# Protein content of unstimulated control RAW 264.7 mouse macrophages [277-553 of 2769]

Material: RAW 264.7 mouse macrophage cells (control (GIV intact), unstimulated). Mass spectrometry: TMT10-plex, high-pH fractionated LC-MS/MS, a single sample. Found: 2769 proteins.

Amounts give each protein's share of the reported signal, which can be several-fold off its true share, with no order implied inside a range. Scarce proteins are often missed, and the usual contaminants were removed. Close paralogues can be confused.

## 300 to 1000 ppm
* Acat1
* Acin1
* Aco2
* Actn4
* Actr3
* Akr1b1
* Alcam
* Anxa6
* Arglu1
* Arsb
* Asah1
* Asph
* Atox1
* Atp5f1e
* Atp5po
* Bclaf1
* Blvra
* Cald1
* Cast
* Cat
* Cct4
* Cdc42
* Chchd3
* Chp1
* Clic1
* Cltb
* Cltc
* Cnpy2
* Coro1b
* Coro1c
* Cox5b
* Cpa3
* Cs
* Cstb
* Ctsh
* Cyb5a
* Ddx5
* Dlst
* Dpysl2
* Dync1li1
* Echs1
* Eef1d
* Eef1g
* Eif5b
* Elavl1
* Emc7
* Erp44
* Fkbp2
* Fn1
* Fubp1
* Gaa
* Gda
* Gdi2
* Glb1
* Gnpda1
* Golga2
* Golga5
* Gpi
* Gstm1
* H2-L
* H2az1
* Hadh
* Hadha
* Hnrnpa1
* Hnrnpdl
* Hnrnpl
* Hnrnpul2
* Hspa4
* Ifi202
* Itga5
* Itgax
* Khsrp
* Lgmn
* Lrp1
* Lrrc59
* Man2b2
* Marcks
* Matr3
* Mesd
* Mmp12
* Mrpl58
* Msr1
* Mtdh
* Myo1e
* Nceh1
* Ncf2
* Ndufs4
* Ndufv2
* Nenf
* Nherf1
* Nsf
* Oat
* Os9
* Pacsin2
* Pebp1
* Pla2g15
* Por
* Prdx2
* Prkar1a
* Prrc2c
* Psma1
* Psma3
* Psma6
* Psmc1
* Psmc2
* Psmc4
* Psmd7
* Ptbp1
* Ptpn6
* Puf60
* Pura
* Rab11fip5
* Ranbp2
* Rbm25
* Rcn2
* Rpl14
* Rpl18
* Rpl22
* Rpl23
* Rpl23a
* Rpl28
* Rpl30
* Rpl34
* Rpl9
* Rplp0
* Rps13
* Rps14
* Rps15a
* Rps23
* Rps24
* Rps25
* Rps4x
* Rpsa
* S100a6
* Safb
* Sarnp
* Sdhb
* Serbp1
* Serpinb2
* Sf3a1
* Sf3a3
* Sf3b2
* Sh3bgrl
* Slc25a24
* Smarcc2
* Smpdl3a
* Snd1
* Snw1
* Snx1
* Snx5
* Sod2
* Sptan1
* Sptbn1
* Ssb
* Ssr1
* St13
* Stip1
* Syk
* Syncrip
* Tardbp
* Tcerg1
* Tcof1
* Tmed4
* Tmed9
* Tpd52
* Tra2a
* Trim28
* Txndc12
* Uggt1
* Uqcrb
* Vapa
* Vps29
* Ybx1
* Ywhag
* Ywhah
* Ywhaz

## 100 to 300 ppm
* Acot13
* Ahsa1
* Aldh9a1
* Anxa7
* Ap2m1
* Ap3b1
* Ap3d1
* Atp6v1d
* Btf3
* C1qbp
* Cct2
* Cct5
* Cd44
* Cdv3
* Ckb
* Clu
* Cma1
* Dab2
* Dbnl
* Ddx21
* Dlat
* Eif4a1
* Elob
* Esd
* Fermt3
* Fkbp1a
* Ftsj3
* G6pdx
* Galns
* Golgb1
* Gyg1
* H2ac21
* Hmga1
* Hmgb2
* Hsd17b10
* Htatip2
* Kctd12
* Mpp1
* Nampt
* Nans
* Ncf1
* Ndufs3
* Ndufs8
* Nipsnap3b
* Nsfl1c
* Osbpl8
* Ostf1
* Pak2
* Pcbp1
* Pcmt1
* Pf4
* Phb1
* Pi4k2a
* Plbd2
* Plekho2
* Plpbp
* Ppid
* Prdx6
* Prpf40a
* Psma4
* Psmb7
* Psmc3
* Pspc1
* Ptms
* Purb
* Rab1a
* Ranbp1
* Rpl12
* Rpl17
* Rpl18a
* Rpl19
* Rpl37a
* Rpl6
* Rps11
* Ruvbl2
* S100a11
* Serpinb1a
* Sf3b1
* Slk
* Spag9
* Srrm2
* Srrt
* Ssbp1
* Ssr4
* Stap1
* Sub1
* Taf15
* Tmed7
* Tmod3
* Tpm3
* Trnt1
* Tubb5
* Txndc17
* Txndc5
* Ube2l3
* Ubtf
* Uqcrfs1
* Vapb
* Vdac3-ps1
* Wasf2
* Xrn1